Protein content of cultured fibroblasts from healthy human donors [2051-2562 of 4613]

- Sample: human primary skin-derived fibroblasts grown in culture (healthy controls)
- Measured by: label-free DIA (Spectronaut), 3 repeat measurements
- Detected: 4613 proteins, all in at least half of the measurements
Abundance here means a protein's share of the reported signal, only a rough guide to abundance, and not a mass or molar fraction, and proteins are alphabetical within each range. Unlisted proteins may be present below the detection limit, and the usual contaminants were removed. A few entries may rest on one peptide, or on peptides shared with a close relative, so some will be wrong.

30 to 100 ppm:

| gene name | description |
| --- | --- |
| AASDHPPT | L-aminoadipate-semialdehyde dehydrogenase-phosphopantetheinyl transferase |
| ABCC1 | Multidrug resistance-associated protein 1 |
| ACAD11 | Acyl-CoA dehydrogenase family member 11 |
| ACAP2 | Arf-GAP with coiled-coil, ANK repeat and PH domain-containing protein 2 |
| ACBD5 | Acyl-CoA-binding domain-containing protein 5 |
| ACIN1 | Apoptotic chromatin condensation inducer in the nucleus |
| ACO1 | Cytoplasmic aconitate hydratase |
| ACOT13 | Acyl-coenzyme A thioesterase 13 |
| ACP2 | Lysosomal acid phosphatase |
| ACSL1 | Long-chain-fatty-acid--CoA ligase 1 |
| ACTR1B | Beta-centractin |
| ACY1 | Aminoacylase-1 |
| ADI1 | Acireductone dioxygenase |
| AFG3L2 | Mitochondrial inner membrane m-AAA protease component AFG3L2 |
| AGPAT3 | 1-acyl-sn-glycerol-3-phosphate acyltransferase gamma |
| AK4 | Adenylate kinase 4, mitochondrial |
| ALAD | Delta-aminolevulinic acid dehydratase |
| ALDH4A1 | Delta-1-pyrroline-5-carboxylate dehydrogenase, mitochondrial |
| ALG1 | Chitobiosyldiphosphodolichol beta-mannosyltransferase |
| ANKFY1 | Rabankyrin-5 |
| ANKRD13A | Ankyrin repeat domain-containing protein 13A |
| ANP32E | Acidic leucine-rich nuclear phosphoprotein 32 family member E |
| AP1S2 | AP-1 complex subunit sigma-2 |
| APOBEC3C | DNA dC->dU-editing enzyme APOBEC-3C |
| APOL2 | Apolipoprotein L2 |
| ARFGAP1 | ADP-ribosylation factor GTPase-activating protein 1 |
| ARHGAP18 | Rho GTPase-activating protein 18 |
| ARIH1 | E3 ubiquitin-protein ligase ARIH1 |
| ARSA | Arylsulfatase A |
| ASCC2 | Activating signal cointegrator 1 complex subunit 2 |
| ASMTL | Probable bifunctional dTTP/UTP pyrophosphatase/methyltransferase protein |
| ASPSCR1 | Tether containing UBX domain for GLUT4 |
| ATAD3B | ATPase family AAA domain-containing protein 3B |
| ATP1B1 | Sodium/potassium-transporting ATPase subunit beta-1 |
| ATP5IF1 | ATPase inhibitor, mitochondrial |
| ATP6AP1 | V-type proton ATPase subunit S1 |
| ATP6V0A1 | V-type proton ATPase 116 kDa subunit a 1 |
| ATP6V0A2 | V-type proton ATPase 116 kDa subunit a 2 |
| ATP6V1F | V-type proton ATPase subunit F |
| ATXN2L | Ataxin-2-like protein |
| AUP1 | Lipid droplet-regulating VLDL assembly factor AUP1 |
| B3GNT9 | UDP-GlcNAc:betaGal beta-1,3-N-acetylglucosaminyltransferase 9 |
| B4GALT1 | Beta-1,4-galactosyltransferase 1 |
| BACC1 | BPTF-associated chromatin complex component 1 |
| BAG6 | Large proline-rich protein BAG6 |
| BCAP29 | B-cell receptor-associated protein 29 |
| BCAT2 | Branched-chain-amino-acid aminotransferase, mitochondrial |
| BCKDHA | 2-oxoisovalerate dehydrogenase subunit alpha, mitochondrial |
| BGN | Biglycan |
| BIN1 | Myc box-dependent-interacting protein 1 |
| BNIP1 | Vesicle transport protein SEC20 |
| BOLA2 | BolA-like protein 2 |
| BOP1 | Ribosome biogenesis protein BOP1 |
| BPNT2 | Golgi-resident adenosine 3',5'-bisphosphate 3'-phosphatase |
| BRD9 | Bromodomain-containing protein 9 |
| C1GALT1 | Glycoprotein-N-acetylgalactosamine 3-beta-galactosyltransferase 1 |
| CAB39 | Calcium-binding protein 39 |
| CAVIN2 | Caveolae-associated protein 2 |
| CBR3 | Carbonyl reductase [NADPH] 3 |
| CBX5 | Chromobox protein homolog 5 |
| CCAR1 | Cell division cycle and apoptosis regulator protein 1 |
| CCDC47 | PAT complex subunit CCDC47 |
| CCDC50 | Coiled-coil domain-containing protein 50 |
| CCDC80 | Coiled-coil domain-containing protein 80 |
| CD276 | CD276 antigen |
| CDC27 | Cell division cycle protein 27 homolog |
| CEP170 | Centrosomal protein of 170 kDa |
| CHCHD6 | MICOS complex subunit MIC25 |
| CHID1 | Chitinase domain-containing protein 1 |
| CHLSN | Protein cholesin |
| CHMP1B | Charged multivesicular body protein 1b |
| CHMP5 | Charged multivesicular body protein 5 |
| CHP1 | Calcineurin B homologous protein 1 |
| CHTOP | Chromatin target of PRMT1 protein |
| CISD1 | CDGSH iron-sulfur domain-containing protein 1 |
| CLDN11 | Claudin-11 |
| CLPTM1L | Lipid scramblase CLPTM1L |
| CLPX | ATP-dependent clpX-like chaperone, mitochondrial |
| CMTM6 | CKLF-like MARVEL transmembrane domain-containing protein 6 |
| CNEP1R1 | Nuclear envelope phosphatase-regulatory subunit 1 |
| CNN3 | Calponin-3 |
| CNOT2 | CCR4-NOT transcription complex subunit 2 |
| CNRIP1 | CB1 cannabinoid receptor-interacting protein 1 |
| CNTNAP1 | Contactin-associated protein 1 |
| COA6 | Cytochrome c oxidase assembly factor 6 homolog |
| COASY | Bifunctional coenzyme A synthase |
| COPS2 | COP9 signalosome complex subunit 2 |
| COX20 | Cytochrome c oxidase assembly protein COX20, mitochondrial |
| COX7A2L | Cytochrome c oxidase subunit 7A2-like, mitochondrial |
| CPD | Carboxypeptidase D |
| CPQ | Carboxypeptidase Q |
| CREB1 | Cyclic AMP-responsive element-binding protein 1 |
| CRIM1 | Cysteine-rich motor neuron 1 protein |
| CRKL | Crk-like protein |
| CROCC | Rootletin |
| CRYBG1 | Beta/gamma crystallin domain-containing protein 1 |
| CSK | Tyrosine-protein kinase CSK |
| CST3 | Cystatin-C |
| CSTF1 | Cleavage stimulation factor subunit 1 |
| CSTF2 | Cleavage stimulation factor subunit 2 |
| CSTF3 | Cleavage stimulation factor subunit 3 |
| CTDNEP1 | CTD nuclear envelope phosphatase 1 |
| CTNNA2 | Catenin alpha-2 |
| CTNNBL1 | Beta-catenin-like protein 1 |
| CUL3 | Cullin-3 |
| CYP24A1 | 1,25-dihydroxyvitamin D(3) 24-hydroxylase, mitochondrial |
| CYRIB | CYFIP-related Rac1 interactor B |
| DAP3 | Small ribosomal subunit protein mS29 |
| DAPK3 | Death-associated protein kinase 3 |
| DBT | Lipoamide acyltransferase component of branched-chain alpha-keto acid dehydrogenase complex, mitochondrial |
| DCAKD | Dephospho-CoA kinase domain-containing protein |
| DCK | Deoxycytidine kinase |
| DCXR | L-xylulose reductase |
| DDAH1 | N(G),N(G)-dimethylarginine dimethylaminohydrolase 1 |
| DDR2 | Discoidin domain-containing receptor 2 |
| DDX18 | ATP-dependent RNA helicase DDX18 |
| DDX50 | ATP-dependent RNA helicase DDX50 |
| DEGS1 | Sphingolipid delta(4)-desaturase DES1 |
| DGKA | Diacylglycerol kinase alpha |
| DHRS7B | Dehydrogenase/reductase SDR family member 7B |
| DLG1 | Disks large homolog 1 |
| DLGAP4 | Disks large-associated protein 4 |
| DNAJA1 | DnaJ homolog subfamily A member 1 |
| DNAJC11 | DnaJ homolog subfamily C member 11 |
| DNAJC7 | DnaJ homolog subfamily C member 7 |
| DPM3 | Dolichol-phosphate mannosyltransferase subunit 3 |
| DPT | Dermatopontin |
| DPYD | Dihydropyrimidine dehydrogenase [NADP(+)] |
| DR1 | Protein Dr1 |
| DST | Dystonin |
| DUT | Deoxyuridine 5'-triphosphate nucleotidohydrolase, mitochondrial |
| DYNLT1 | Dynein light chain Tctex-type 1 |
| ECM1 | Extracellular matrix protein 1 |
| EDC4 | Enhancer of mRNA-decapping protein 4 |
| EDEM3 | ER degradation-enhancing alpha-mannosidase-like protein 3 |
| EGFR | Epidermal growth factor receptor |
| EIF1AX | Eukaryotic translation initiation factor 1A, X-chromosomal |
| EIF2AK2 | Interferon-induced, double-stranded RNA-activated protein kinase |
| EIF2B1 | Translation initiation factor eIF2B subunit alpha |
| EIF2B4 | Translation initiation factor eIF2B subunit delta |
| EIF3M | Eukaryotic translation initiation factor 3 subunit M |
| EIF4G3 | Eukaryotic translation initiation factor 4 gamma 3 |
| ELOC | Elongin-C |
| ELOVL5 | Very long chain fatty acid elongase 5 |
| ELP1 | Elongator complex protein 1 |
| EMC8 | ER membrane protein complex subunit 8 |
| EMILIN2 | EMILIN-2 |
| EML3 | Echinoderm microtubule-associated protein-like 3 |
| ENAH | Protein enabled homolog |
| ENDOG | Endonuclease G, mitochondrial |
| ENOPH1 | Enolase-phosphatase E1 |
| ENY2 | Transcription and mRNA export factor ENY2 |
| EOGT | EGF domain-specific O-linked N-acetylglucosamine transferase |
| EPS8 | Epidermal growth factor receptor kinase substrate 8 |
| ERBIN | Erbin |
| ERGIC3 | Endoplasmic reticulum-Golgi intermediate compartment protein 3 |
| ERLEC1 | Endoplasmic reticulum lectin 1 |
| ETFA | Electron transfer flavoprotein subunit alpha, mitochondrial |
| EVI5L | EVI5-like protein |
| EXOC2 | Exocyst complex component 2 |
| EXOC5 | Exocyst complex component 5 |
| EXOC7 | Exocyst complex component 7 |
| EXOSC4 | Exosome complex component RRP41 |
| EXOSC6 | Exosome complex component MTR3 |
| EXOSC9 | Exosome complex component RRP45 |
| EZH1 | Histone-lysine N-methyltransferase EZH1 |
| FAHD1 | Oxaloacetate tautomerase FAHD1, mitochondrial |
| FAM98B | Protein FAM98B |
| FBLN5 | Fibulin-5 |
| FEN1 | Flap endonuclease 1 |
| FKBP7 | Peptidyl-prolyl cis-trans isomerase FKBP7 |
| FNDC3B | Fibronectin type III domain-containing protein 3B |
| FNTA | Protein farnesyltransferase/geranylgeranyltransferase type-1 subunit alpha |
| FTSJ3 | pre-rRNA 2'-O-ribose RNA methyltransferase FTSJ3 |
| GALNT5 | Polypeptide N-acetylgalactosaminyltransferase 5 |
| GAPVD1 | GTPase-activating protein and VPS9 domain-containing protein 1 |
| GET4 | Golgi to ER traffic protein 4 homolog |
| GGCX | Vitamin K-dependent gamma-carboxylase |
| GGH | Gamma-glutamyl hydrolase |
| GLT8D2 | Glycosyltransferase 8 domain-containing protein 2 |
| GLTP | Glycolipid transfer protein |
| GM2A | Ganglioside GM2 activator |
| GNPNAT1 | Glucosamine 6-phosphate N-acetyltransferase |
| GOLM2 | Protein GOLM2 |
| GPR176 | G-protein coupled receptor 176 |
| GREM1 | Gremlin-1 |
| GSDMD | Gasdermin-D |
| GSDME | Gasdermin-E |
| GSPT2 | Eukaryotic peptide chain release factor GTP-binding subunit ERF3B |
| GTF2F2 | General transcription factor IIF subunit 2 |
| GTF2I | General transcription factor II-I |
| GUK1 | Guanylate kinase |
| HAGH | Hydroxyacylglutathione hydrolase, mitochondrial |
| HDGFL3 | Hepatoma-derived growth factor-related protein 3 |
| HGFAC | Hepatocyte growth factor activator serine protease |
| HGSNAT | Heparan-alpha-glucosaminide N-acetyltransferase |
| HMGN1 | Non-histone chromosomal protein HMG-14 |
| HMGN2 | Non-histone chromosomal protein HMG-17 |
| HSBP1 | Heat shock factor-binding protein 1 |
| HSDL2 | Hydroxysteroid dehydrogenase-like protein 2 |
| HSF1 | Heat shock factor protein 1 |
| HSPA13 | Heat shock 70 kDa protein 13 |
| HSPBP1 | Hsp70-binding protein 1 |
| HTRA2 | Serine protease HTRA2, mitochondrial |
| IDE | Insulin-degrading enzyme |
| IDH3B | Isocitrate dehydrogenase [NAD] subunit beta, mitochondrial |
| IMP3 | U3 small nucleolar ribonucleoprotein protein IMP3 |
| INF2 | Inverted formin-2 |
| IPO9 | Importin-9 |
| IRGQ | Immunity-related GTPase family Q protein |
| IRS2 | Insulin receptor substrate 2 |
| ITGA3 | Integrin alpha-3 |
| ITPA | Inosine triphosphate pyrophosphatase |
| KDSR | 3-ketodihydrosphingosine reductase |
| KHDRBS3 | KH domain-containing, RNA-binding, signal transduction-associated protein 3 |
| KIF1B | Kinesin-like protein KIF1B |
| KPNA1 | Importin subunit alpha-5 |
| KRAS | GTPase KRas |
| KRT8 | Keratin, type II cytoskeletal 8 |
| KYAT3 | Kynurenine--oxoglutarate transaminase 3 |
| LAMB2 | Laminin subunit beta-2 |
| LAMTOR1 | Ragulator complex protein LAMTOR1 |
| LAS1L | Ribosomal biogenesis protein LAS1L |
| LBR | Delta(14)-sterol reductase LBR |
| LCLAT1 | Lysocardiolipin acyltransferase 1 |
| LGALS7 | Galectin-7 |
| LIN7C | Protein lin-7 homolog C |
| LPP | Lipoma-preferred partner |
| LRRC57 | Leucine-rich repeat-containing protein 57 |
| LRRFIP1 | Leucine-rich repeat flightless-interacting protein 1 |
| LRWD1 | Leucine-rich repeat and WD repeat-containing protein 1 |
| LSM2 | U6 snRNA-associated Sm-like protein LSm2 |
| LUC7L2 | Putative RNA-binding protein Luc7-like 2 |
| LUM | Lumican |
| LYPLA2 | Acyl-protein thioesterase 2 |
| MACF1 | Microtubule-actin cross-linking factor 1, isoforms 1/2/3/4/5 |
| MACROD1 | ADP-ribose glycohydrolase MACROD1 |
| MACROH2A2 | Core histone macro-H2A.2 |
| MAN1B1 | Endoplasmic reticulum mannosyl-oligosaccharide 1,2-alpha-mannosidase |
| MAP1S | Microtubule-associated protein 1S |
| MAPK9 | Mitogen-activated protein kinase 9 |
| MARCHF5 | E3 ubiquitin-protein ligase MARCHF5 |
| MCM4 | DNA replication licensing factor MCM4 |
| METTL13 | eEF1A lysine and N-terminal methyltransferase |
| MIA3 | Transport and Golgi organization protein 1 homolog |
| MIEN1 | Migration and invasion enhancer 1 |
| MMGT1 | ER membrane protein complex subunit 5 |
| MMUT | Methylmalonyl-CoA mutase, mitochondrial |
| MPDU1 | Mannose-P-dolichol utilization defect 1 protein |
| MPST | 3-mercaptopyruvate sulfurtransferase |
| MRPL15 | Large ribosomal subunit protein uL15m |
| MRPL19 | Large ribosomal subunit protein bL19m |
| MRPL22 | Large ribosomal subunit protein uL22m |
| MRPL23 | Large ribosomal subunit protein uL23m |
| MRPL37 | Large ribosomal subunit protein mL37 |
| MRPL4 | Large ribosomal subunit protein uL4m |
| MRPL43 | Large ribosomal subunit protein mL43 |
| MRPL47 | Large ribosomal subunit protein uL29m |
| MRPL48 | Large ribosomal subunit protein mL48 |
| MRPL50 | Large ribosomal subunit protein mL50 |
| MRPL58 | Large ribosomal subunit protein mL62 |
| MRPS11 | Small ribosomal subunit protein uS11m |
| MRPS15 | Small ribosomal subunit protein uS15m |
| MRPS18A | Large ribosomal subunit protein mL66 |
| MRPS22 | Small ribosomal subunit protein mS22 |
| MRPS25 | Small ribosomal subunit protein mS25 |
| MRPS28 | Small ribosomal subunit protein bS1m |
| MRPS33 | Small ribosomal subunit protein mS33 |
| MSL1 | Male-specific lethal 1 homolog |
| MSRA | Mitochondrial peptide methionine sulfoxide reductase |
| MT-ND2 | NADH-ubiquinone oxidoreductase chain 2 |
| MT-ND4 | NADH-ubiquinone oxidoreductase chain 4 |
| MT-ND5 | NADH-ubiquinone oxidoreductase chain 5 |
| MTREX | Exosome RNA helicase MTR4 |
| MTX1 | Metaxin-1 |
| MVD | Diphosphomevalonate decarboxylase |
| MXRA7 | Matrix-remodeling-associated protein 7 |
| MYLK | Myosin light chain kinase, smooth muscle |
| MYO1E | Unconventional myosin-Ie |
| NAPG | Gamma-soluble NSF attachment protein |
| NAT10 | RNA cytidine acetyltransferase |
| NAT14 | Probable N-acetyltransferase 14 |
| NCALD | Neurocalcin-delta |
| NDST1 | Bifunctional heparan sulfate N-deacetylase/N-sulfotransferase 1 |
| NDUFA11 | NADH dehydrogenase [ubiquinone] 1 alpha subcomplex subunit 11 |
| NDUFA6 | NADH dehydrogenase [ubiquinone] 1 alpha subcomplex subunit 6 |
| NDUFAF2 | NADH dehydrogenase [ubiquinone] 1 alpha subcomplex assembly factor 2 |
| NDUFB1 | NADH dehydrogenase [ubiquinone] 1 beta subcomplex subunit 1 |
| NDUFB5 | NADH dehydrogenase [ubiquinone] 1 beta subcomplex subunit 5, mitochondrial |
| NEMF | Ribosome quality control complex subunit NEMF |
| NFIC | Nuclear factor 1 C-type |
| NHLRC2 | NHL repeat-containing protein 2 |
| NHP2 | H/ACA ribonucleoprotein complex subunit 2 |
| NIF3L1 | NIF3-like protein 1 |
| NME2 | Nucleoside diphosphate kinase B |
| NME3 | Nucleoside diphosphate kinase 3 |
| NOC3L | Nucleolar complex protein 3 homolog |
| NOP10 | H/ACA ribonucleoprotein complex subunit 3 |
| NOTCH2 | Neurogenic locus notch homolog protein 2 |
| NPC2 | NPC intracellular cholesterol transporter 2 |
| NPLOC4 | Nuclear protein localization protein 4 homolog |
| NR3C1 | Glucocorticoid receptor |
| NRBP1 | Nuclear receptor-binding protein |
| NRDC | Nardilysin |
| NSUN2 | RNA cytosine C(5)-methyltransferase NSUN2 |
| NT5C2 | Cytosolic purine 5'-nucleotidase |
| NTAN1 | Protein N-terminal asparagine amidohydrolase |
| NUDCD1 | NudC domain-containing protein 1 |
| NUDCD2 | NudC domain-containing protein 2 |
| NUDT3 | Diphosphoinositol polyphosphate phosphohydrolase 1 |
| NUMBL | Numb-like protein |
| NUP43 | Nucleoporin Nup43 |
| NUP58 | Nucleoporin p58/p45 |
| NXN | Nucleoredoxin |
| OGFOD3 | 2-oxoglutarate and iron-dependent oxygenase domain-containing protein 3 |
| OGT | UDP-N-acetylglucosamine--peptide N-acetylglucosaminyltransferase 110 kDa subunit |
| OPA1 | Dynamin-like GTPase OPA1, mitochondrial |
| ORMDL3 | ORM1-like protein 3 |
| OSBP | Oxysterol-binding protein 1 |
| OSGEP | tRNA N6-adenosine threonylcarbamoyltransferase |
| PACS1 | Phosphofurin acidic cluster sorting protein 1 |
| PAWR | PRKC apoptosis WT1 regulator protein |
| PBDC1 | Protein PBDC1 |
| PBK | Lymphokine-activated killer T-cell-originated protein kinase |
| PBXIP1 | Pre-B-cell leukemia transcription factor-interacting protein 1 |
| PCYT2 | Ethanolamine-phosphate cytidylyltransferase |
| PDE12 | 2',5'-phosphodiesterase 12 |
| PEF1 | Peflin |
| PELO | Protein pelota homolog |
| PFDN4 | Prefoldin subunit 4 |
| PHLDB1 | Pleckstrin homology-like domain family B member 1 |
| PIH1D1 | PIH1 domain-containing protein 1 |
| PIN1 | Peptidyl-prolyl cis-trans isomerase NIMA-interacting 1 |
| PIN4 | Peptidyl-prolyl cis-trans isomerase NIMA-interacting 4 |
| PITPNA | Phosphatidylinositol transfer protein alpha isoform |
| PITPNB | Phosphatidylinositol transfer protein beta isoform |
| PLCB3 | 1-phosphatidylinositol 4,5-bisphosphate phosphodiesterase beta-3 |
| PNPLA6 | Patatin-like phospholipase domain-containing protein 6 |
| PNPT1 | Polyribonucleotide nucleotidyltransferase 1, mitochondrial |
| PPCS | Phosphopantothenate--cysteine ligase |
| PPIL3 | Peptidyl-prolyl cis-trans isomerase-like 3 |
| PPM1A | Protein phosphatase 1A |
| PPM1G | Protein phosphatase 1G |
| PPP4R1 | Serine/threonine-protein phosphatase 4 regulatory subunit 1 |
| PPP6C | Serine/threonine-protein phosphatase 6 catalytic subunit |
| PQBP1 | Polyglutamine-binding protein 1 |
| PRKAG1 | 5'-AMP-activated protein kinase subunit gamma-1 |
| PRKG1 | cGMP-dependent protein kinase 1 |
| PRPF3 | U4/U6 small nuclear ribonucleoprotein Prp3 |
| PRPF38A | Pre-mRNA-splicing factor 38A |
| PRPF4 | U4/U6 small nuclear ribonucleoprotein Prp4 |
| PRPF40A | Pre-mRNA-processing factor 40 homolog A |
| PRPS2 | Ribose-phosphate pyrophosphokinase 2 |
| PRPSAP1 | Phosphoribosyl pyrophosphate synthase-associated protein 1 |
| PSIP1 | PC4 and SFRS1-interacting protein |
| PSME3 | Proteasome activator complex subunit 3 |
| PSMG1 | Proteasome assembly chaperone 1 |
| PTCD3 | Small ribosomal subunit protein mS39 |
| PTGFRN | Prostaglandin F2 receptor negative regulator |
| PTPN11 | Tyrosine-protein phosphatase non-receptor type 11 |
| PTX3 | Pentraxin-related protein PTX3 |
| PVR | Poliovirus receptor |
| RAB23 | Ras-related protein Rab-23 |
| RAB27A | Ras-related protein Rab-27A |
| RAB34 | Ras-related protein Rab-34 |
| RAB3B | Ras-related protein Rab-3B |
| RAB3GAP1 | Rab3 GTPase-activating protein catalytic subunit |
| RAB4A | Ras-related protein Rab-4A |
| RAB8A | Ras-related protein Rab-8A |
| RABL6 | Rab-like protein 6 |
| RAE1 | mRNA export factor RAE1 |
| RALB | Ras-related protein Ral-B |
| RANBP2 | E3 SUMO-protein ligase RanBP2 |
| RAP1A | Ras-related protein Rap-1A |
| RBM4 | RNA-binding protein 4 |
| RBMS1 | RNA-binding motif, single-stranded-interacting protein 1 |
| RBPMS | RNA-binding protein with multiple splicing |
| RBX1 | E3 ubiquitin-protein ligase RBX1 |
| REEP3 | Receptor expression-enhancing protein 3 |
| RELA | Transcription factor p65 |
| RETREG3 | Reticulophagy regulator 3 |
| RFC5 | Replication factor C subunit 5 |
| RNASEH2A | Ribonuclease H2 subunit A |
| RND3 | Rho-related GTP-binding protein RhoE |
| RPL26L1 | Ribosomal protein uL24-like |
| RPL7L1 | Ribosomal protein uL30-like |
| RPRD1B | Regulation of nuclear pre-mRNA domain-containing protein 1B |
| RPS6KA3 | Ribosomal protein S6 kinase alpha-3 |
| RRM1 | Ribonucleoside-diphosphate reductase large subunit |
| RRP8 | Ribosomal RNA-processing protein 8 |
| RTRAF | RNA transcription, translation and transport factor protein |
| RUFY1 | RUN and FYVE domain-containing protein 1 |
| RUFY2 | RUN and FYVE domain-containing protein 2 |
| SART1 | U4/U6.U5 tri-snRNP-associated protein 1 |
| SCAMP1 | Secretory carrier-associated membrane protein 1 |
| SDC1 | Syndecan-1 |
| SDF2 | Stromal cell-derived factor 2 |
| SDF2L1 | Stromal cell-derived factor 2-like protein 1 |
| SEC16A | Protein transport protein Sec16A |
| SEC24A | Protein transport protein Sec24A |
| SEH1L | Nucleoporin SEH1 |
| SEL1L | Protein sel-1 homolog 1 |
| SEMA7A | Semaphorin-7A |
| SF3B4 | Splicing factor 3B subunit 4 |
| SGCG | Gamma-sarcoglycan |
| SGPP1 | Sphingosine-1-phosphate phosphatase 1 |
| SH3KBP1 | SH3 domain-containing kinase-binding protein 1 |
| SH3PXD2B | SH3 and PX domain-containing protein 2B |
| SHFL | Shiftless antiviral inhibitor of ribosomal frameshifting protein |
| SHOC2 | Leucine-rich repeat protein SHOC-2 |
| SIL1 | Nucleotide exchange factor SIL1 |
| SIRPA | Tyrosine-protein phosphatase non-receptor type substrate 1 |
| SLC15A4 | Solute carrier family 15 member 4 |
| SLC16A1 | Monocarboxylate transporter 1 |
| SLC1A4 | Neutral amino acid transporter A |
| SLC25A10 | Mitochondrial dicarboxylate carrier |
| SLC25A12 | Electrogenic aspartate/glutamate antiporter SLC25A12, mitochondrial |
| SLC25A20 | Mitochondrial carnitine/acylcarnitine carrier protein |
| SLC25A22 | Mitochondrial glutamate carrier 1 |
| SLC27A4 | Long-chain fatty acid transport protein 4 |
| SLC66A3 | Solute carrier family 66 member 3 |
| SMAD2 | Mothers against decapentaplegic homolog 2 |
| SMARCB1 | SWI/SNF-related matrix-associated actin-dependent regulator of chromatin subfamily B member 1 |
| SMC1A | Structural maintenance of chromosomes protein 1A |
| SMC4 | Structural maintenance of chromosomes protein 4 |
| SNRNP70 | U1 small nuclear ribonucleoprotein 70 kDa |
| SNX2 | Sorting nexin-2 |
| SNX29 | Sorting nexin-29 |
| SON | Protein SON |
| SPATS2L | SPATS2-like protein |
| SPCS1 | Signal peptidase complex subunit 1 |
| SPRYD7 | SPRY domain-containing protein 7 |
| SRA1 | Steroid receptor RNA activator 1 |
| SRC | Proto-oncogene tyrosine-protein kinase Src |
| SRP19 | Signal recognition particle 19 kDa protein |
| SRRM2 | Serine/arginine repetitive matrix protein 2 |
| SRSF4 | Serine/arginine-rich splicing factor 4 |
| SRSF5 | Serine/arginine-rich splicing factor 5 |
| STAT2 | Signal transducer and activator of transcription 2 |
| STAT6 | Signal transducer and activator of transcription 6 |
| STBD1 | Starch-binding domain-containing protein 1 |
| STK24 | Serine/threonine-protein kinase 24 |
| STK38 | Serine/threonine-protein kinase 38 |
| STRIP1 | Striatin-interacting protein 1 |
| SUMF1 | Formylglycine-generating enzyme |
| TAOK1 | Serine/threonine-protein kinase TAO1 |
| TAP1 | Antigen peptide transporter 1 |
| TBRG4 | FAST kinase domain-containing protein 4 |
| TES | Testin |
| TFAM | Transcription factor A, mitochondrial |
| THOC3 | THO complex subunit 3 |
| THOP1 | Thimet oligopeptidase |
| THUMPD1 | THUMP domain-containing protein 1 |
| TIGAR | Fructose-2,6-bisphosphatase TIGAR |
| TIMM13 | Mitochondrial import inner membrane translocase subunit Tim13 |
| TIMM50 | Mitochondrial import inner membrane translocase subunit TIM50 |
| TM9SF2 | Transmembrane 9 superfamily member 2 |
| TMA7 | Translation machinery-associated protein 7 |
| TMBIM6 | Bax inhibitor 1 |
| TMED1 | Transmembrane emp24 domain-containing protein 1 |
| TMEM258 | Dolichyl-diphosphooligosaccharide--protein glycosyltransferase subunit TMEM258 |
| TMX2 | Thioredoxin-related transmembrane protein 2 |
| TOM1 | Target of Myb1 membrane trafficking protein |
| TOMM34 | Mitochondrial import receptor subunit TOM34 |
| TOP2B | DNA topoisomerase 2-beta |
| TOR1B | Torsin-1B |
| TPBG | Trophoblast glycoprotein |
| TPMT | Thiopurine S-methyltransferase |
| TRAPPC1 | Trafficking protein particle complex subunit 1 |
| TRAPPC6B | Trafficking protein particle complex subunit 6B |
| TRIP13 | Pachytene checkpoint protein 2 homolog |
| TRIP4 | Activating signal cointegrator 1 |
| TST | Thiosulfate sulfurtransferase |
| TTC1 | Tetratricopeptide repeat protein 1 |
| TTLL12 | Tubulin--tyrosine ligase-like protein 12 |
| TUBG1 | Tubulin gamma-1 chain |
| TXLNB | Beta-taxilin |
| TYK2 | Non-receptor tyrosine-protein kinase TYK2 |
| UACA | Uveal autoantigen with coiled-coil domains and ankyrin repeats |
| UAP1 | UDP-N-acetylhexosamine pyrophosphorylase |
| UBA3 | NEDD8-activating enzyme E1 catalytic subunit |
| UBE2A | Ubiquitin-conjugating enzyme E2 A |
| UBE2J1 | Ubiquitin-conjugating enzyme E2 J1 |
| UBE3C | Ubiquitin-protein ligase E3C |
| UBL4A | Ubiquitin-like protein 4A |
| UBR4 | E3 ubiquitin-protein ligase UBR4 |
| UCHL3 | Ubiquitin carboxyl-terminal hydrolase isozyme L3 |
| UFD1 | Ubiquitin recognition factor in ER-associated degradation protein 1 |
| UFSP2 | Ufm1-specific protease 2 |
| UMPS | Uridine 5'-monophosphate synthase |
| UQCRFS1 | Cytochrome b-c1 complex subunit Rieske, mitochondrial |
| USP10 | Ubiquitin carboxyl-terminal hydrolase 10 |
| USP7 | Ubiquitin carboxyl-terminal hydrolase 7 |
| USP9X | Ubiquitin carboxyl-terminal hydrolase 9X |
| VBP1 | Prefoldin subunit 3 |
| VPS33A | Vacuolar protein sorting-associated protein 33A |
| VPS35L | VPS35 endosomal protein-sorting factor-like |
| VTI1B | Vesicle transport through interaction with t-SNAREs homolog 1B |
| WASHC5 | WASH complex subunit 5 |
| WDFY1 | WD repeat and FYVE domain-containing protein 1 |
| WDR26 | WD repeat-containing protein 26 |
| WDR43 | WD repeat-containing protein 43 |
| WDR5 | WD repeat-containing protein 5 |
| WDR7 | WD repeat-containing protein 7 |
| WIPI1 | WD repeat domain phosphoinositide-interacting protein 1 |
| WIPI2 | WD repeat domain phosphoinositide-interacting protein 2 |
| XRN2 | 5'-3' exoribonuclease 2 |
| YAP1 | Transcriptional coactivator YAP1 |
| YLPM1 | YLP motif-containing protein 1 |
| ZFR | Zinc finger RNA-binding protein |
| ZNF207 | BUB3-interacting and GLEBS motif-containing protein ZNF207 |
| ZNF326 | DBIRD complex subunit ZNF326 |